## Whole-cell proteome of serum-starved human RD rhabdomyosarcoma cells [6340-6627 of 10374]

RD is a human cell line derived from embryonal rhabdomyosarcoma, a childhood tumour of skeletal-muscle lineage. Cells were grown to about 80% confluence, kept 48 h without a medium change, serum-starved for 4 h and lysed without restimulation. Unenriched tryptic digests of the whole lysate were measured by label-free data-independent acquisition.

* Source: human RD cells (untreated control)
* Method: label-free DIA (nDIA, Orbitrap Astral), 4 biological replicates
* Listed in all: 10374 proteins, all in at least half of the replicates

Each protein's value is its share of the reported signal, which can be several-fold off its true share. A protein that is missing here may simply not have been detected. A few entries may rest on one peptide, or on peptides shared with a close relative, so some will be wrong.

6340. TMEM185B  10 ppm
6341. NFKBIA  10 ppm
6342. WDR7  10 ppm
6343. KBTBD2  10 ppm
6344. HSPA6  10 ppm
6345. KLHL11  10 ppm
6346. SMPD1  10 ppm
6347. OFD1  10 ppm
6348. ATG12  10 ppm
6349. RASAL2  10 ppm
6350. RAB1C  10 ppm
6351. PLXNA2  10 ppm
6352. MCRS1  10 ppm
6353. TMEM177  10 ppm
6354. SLC25A29  10 ppm
6355. AKAP10  10 ppm
6356. FLYWCH1  10 ppm
6357. CWF19L2  10 ppm
6358. DENND4A  10 ppm
6359. PATZ1  10 ppm
6360. PLD2  10 ppm
6361. RBPMS  10 ppm
6362. MRPL42  10 ppm
6363. CASC3  10 ppm
6364. ST7  10 ppm
6365. TBC1D8B  10 ppm
6366. KANSL1  10 ppm
6367. KLC3  10 ppm
6368. WDR59  10 ppm
6369. NMRAL1  10 ppm
6370. PCDHGA11  10 ppm
6371. THBS2  10 ppm
6372. JADE2  10 ppm
6373. BTRC  10 ppm
6374. PTPRG  10 ppm
6375. FBXW9  10 ppm
6376. GTF2H3  10 ppm
6377. HEMK2  10 ppm
6378. ING3  10 ppm
6379. BRPF1  10 ppm
6380. TRIM65  10 ppm
6381. GMPR  10 ppm
6382. HEY2  10 ppm
6383. CHMP2B  10 ppm
6384. ALKBH6  10 ppm
6385. SKI  10 ppm
6386. MCUR1  10 ppm
6387. TPCN1  10 ppm
6388. NKIRAS1  10 ppm
6389. TMEM128  10 ppm
6390. FBXO21  10 ppm
6391. TMEM237  10 ppm
6392. SLC19A1  10 ppm
6393. PHYH  10 ppm
6394. ARHGEF17  10 ppm
6395. LGALSL  10 ppm
6396. TEFM  10 ppm
6397. PDPK1  10 ppm
6398. PPIP5K1  10 ppm
6399. TEAD3  10 ppm
6400. TMEM115  10 ppm
6401. NAT1  10 ppm
6402. ARLN  10 ppm
6403. GPAT3  10 ppm
6404. CMIP  10 ppm
6405. ESS2  10 ppm
6406. CPNE7  10 ppm
6407. ZBTB33  10 ppm
6408. CEP78  10 ppm
6409. DGAT1  10 ppm
6410. YOD1  10 ppm
6411. IFT22  10 ppm
6412. TCF3  10 ppm
6413. POMGNT1  10 ppm
6414. NUBPL  10 ppm
6415. MRTFA  10 ppm
6416. RHBDF2  10 ppm
6417. REEP1  10 ppm
6418. CKS2  10 ppm
6419. C19orf47  10 ppm
6420. CHCHD6  10 ppm
6421. ELAVL2  10 ppm
6422. RND3  10 ppm
6423. SPA17  10 ppm
6424. TRMU  10 ppm
6425. ASB6  10 ppm
6426. SLC2A10  10 ppm
6427. CPNE8  10 ppm
6428. MET  10 ppm
6429. MAP4K2  10 ppm
6430. DEDD  10 ppm, found in 3 of 4
6431. GNA12  10 ppm
6432. POGK  10 ppm
6433. HSPA12A  10 ppm
6434. SCRN2  10 ppm
6435. MINDY3  10 ppm
6436. PYGO2  10 ppm
6437. RFX5  10 ppm
6438. FSAF1  10 ppm
6439. IL1RAP  10 ppm
6440. RAD1  10 ppm
6441. ASAP3  10 ppm
6442. POMGNT2  10 ppm
6443. DDX59  10 ppm
6444. RECQL5  10 ppm
6445. ZNF462  10 ppm
6446. METTL8  10 ppm
6447. SV2A  10 ppm
6448. TMEM68  10 ppm
6449. OLFML3  10 ppm
6450. IQSEC2  10 ppm
6451. WWC3  10 ppm
6452. C1RL  10 ppm
6453. ACTR6  9.9 ppm
6454. VMA22  9.9 ppm
6455. PYROXD2  9.9 ppm
6456. BIRC5  9.9 ppm
6457. COX8A  9.9 ppm
6458. TGFBR1  9.9 ppm
6459. POLE2  9.9 ppm
6460. TIPIN  9.9 ppm
6461. AMOTL1  9.9 ppm
6462. MICAL2  9.9 ppm
6463. MTMR12  9.9 ppm
6464. FAM8A1  9.9 ppm
6465. MTCL1  9.9 ppm
6466. DDX60L  9.9 ppm
6467. PEAK1  9.9 ppm
6468. HDDC3  9.9 ppm
6469. PTPRK  9.9 ppm
6470. MTSS2  9.9 ppm
6471. ARID3A  9.9 ppm
6472. BIRC2  9.9 ppm
6473. SDC2  9.9 ppm
6474. MON1B  9.9 ppm
6475. ERICH1  9.8 ppm
6476. CSNK1G1  9.8 ppm
6477. GIGYF1  9.8 ppm
6478. SLBP  9.8 ppm
6479. MFSD5  9.8 ppm
6480. COMMD6  9.8 ppm
6481. IGFBP6  9.8 ppm
6482. CCDC91  9.8 ppm
6483. SELENOS  9.8 ppm
6484. BRIP1  9.8 ppm
6485. ANGPTL2  9.8 ppm
6486. FRRS1  9.8 ppm
6487. PUS10  9.8 ppm
6488. EOGT  9.8 ppm
6489. ACP6  9.8 ppm
6490. WNT5A  9.8 ppm
6491. SLC25A46  9.8 ppm
6492. SLC25A23  9.8 ppm
6493. ZNF644  9.8 ppm
6494. H2AC18  9.8 ppm
6495. TMEM120A  9.8 ppm
6496. IBTK  9.8 ppm
6497. KCTD5  9.8 ppm
6498. ECHDC3  9.7 ppm
6499. ZNF292  9.7 ppm
6500. SLC25A15  9.7 ppm
6501. ANGEL2  9.7 ppm
6502. PHAF1  9.7 ppm
6503. KAT5  9.7 ppm
6504. VANGL2  9.7 ppm
6505. ZFAND2B  9.7 ppm
6506. UCK1  9.7 ppm
6507. RECQL4  9.7 ppm
6508. SAV1  9.7 ppm
6509. BOK  9.7 ppm
6510. NACAD  9.7 ppm
6511. ZMYM1  9.7 ppm
6512. BCL9L  9.7 ppm
6513. PGPEP1  9.7 ppm
6514. EHHADH  9.7 ppm
6515. TIMP2  9.7 ppm
6516. NAA16  9.7 ppm
6517. ZFYVE26  9.7 ppm
6518. TARBP1  9.7 ppm
6519. SLC1A4  9.7 ppm
6520. GPN2  9.7 ppm
6521. MPV17L2  9.7 ppm
6522. EPHB1  9.7 ppm
6523. KCTD1  9.7 ppm
6524. TSPAN14  9.7 ppm
6525. C1GALT1  9.7 ppm
6526. TAF5L  9.7 ppm
6527. SLC35A2  9.7 ppm
6528. SLC25A44  9.7 ppm
6529. RAB28  9.7 ppm
6530. RBKS  9.7 ppm
6531. HS6ST2  9.6 ppm
6532. SNX11  9.6 ppm
6533. DUS1L  9.6 ppm
6534. FAM98C  9.6 ppm
6535. RFTN1  9.6 ppm
6536. ACVR1  9.6 ppm
6537. ATP8B1  9.6 ppm, found in 3 of 4
6538. BECN1  9.6 ppm
6539. MAPKAP1  9.6 ppm
6540. FHIP1B  9.6 ppm
6541. CRYBG3  9.6 ppm
6542. CAMKK2  9.6 ppm
6543. SP3  9.6 ppm
6544. MICB  9.6 ppm
6545. ZEB1  9.6 ppm
6546. GLCCI1  9.6 ppm
6547. UBN2  9.6 ppm
6548. TRNAU1AP  9.6 ppm
6549. ACSL6  9.6 ppm
6550. ZEB2  9.6 ppm
6551. TFE3  9.5 ppm
6552. TRPC4AP  9.5 ppm
6553. TDRD15  9.5 ppm, found in 2 of 4
6554. SPRY4  9.5 ppm
6555. SVBP  9.5 ppm
6556. TADA1  9.5 ppm
6557. ZNF629  9.5 ppm
6558. TFAP4  9.5 ppm
6559. SH2B2  9.5 ppm
6560. CENPQ  9.5 ppm
6561. XPA  9.5 ppm
6562. DTNA  9.5 ppm
6563. MRPS18C  9.5 ppm
6564. UVRAG  9.5 ppm
6565. FBLN1  9.5 ppm
6566. MAPK12  9.5 ppm
6567. PSEN1  9.5 ppm
6568. DCP1B  9.5 ppm
6569. CENPO  9.4 ppm
6570. SLC39A6  9.4 ppm
6571. DAPK1  9.4 ppm
6572. UHRF2  9.4 ppm
6573. THAP4  9.4 ppm
6574. PCBP4  9.4 ppm
6575. OGFOD2  9.4 ppm
6576. ATP8B2  9.4 ppm
6577. ABL1  9.4 ppm
6578. SNX21  9.4 ppm
6579. SEPSECS  9.4 ppm
6580. CADM2  9.4 ppm
6581. FAM210B  9.4 ppm
6582. STAT4  9.4 ppm
6583. FITM1  9.4 ppm
6584. FRA10AC1  9.4 ppm
6585. FHL3  9.4 ppm
6586. ZNF277  9.4 ppm
6587. ZNF800  9.4 ppm
6588. CCNL1  9.4 ppm
6589. CBR4  9.4 ppm
6590. KLHL42  9.3 ppm
6591. PXDC1  9.3 ppm, found in 3 of 4
6592. HAUS2  9.3 ppm
6593. QSER1  9.3 ppm
6594. PPP1R37  9.3 ppm
6595. GTPBP3  9.3 ppm
6596. GTPBP2  9.3 ppm
6597. EPC2  9.3 ppm
6598. MX1  9.3 ppm
6599. HYI  9.3 ppm
6600. PTCD2  9.3 ppm
6601. BLTP2  9.3 ppm
6602. MIB1  9.3 ppm
6603. PLEKHG3  9.3 ppm
6604. FHIP2B  9.3 ppm
6605. MPC1  9.2 ppm
6606. MOB3B  9.2 ppm
6607. CTNNAL1  9.2 ppm
6608. CWC25  9.2 ppm
6609. ZMYND11  9.2 ppm
6610. REL  9.2 ppm
6611. LRRC4B  9.2 ppm
6612. NAAA  9.2 ppm
6613. MTMR14  9.2 ppm
6614. DCUN1D3  9.2 ppm
6615. KDM5B  9.2 ppm
6616. CAMLG  9.2 ppm
6617. R3HDM1  9.2 ppm
6618. PXK  9.2 ppm
6619. TBC1D22B  9.2 ppm
6620. TAF1A  9.2 ppm
6621. MRPL51  9.2 ppm
6622. FBXO28  9.2 ppm
6623. ACAD10  9.2 ppm
6624. DCHS1  9.2 ppm
6625. FBXO11  9.2 ppm
6626. FIG4  9.2 ppm
6627. SLC6A6  9.2 ppm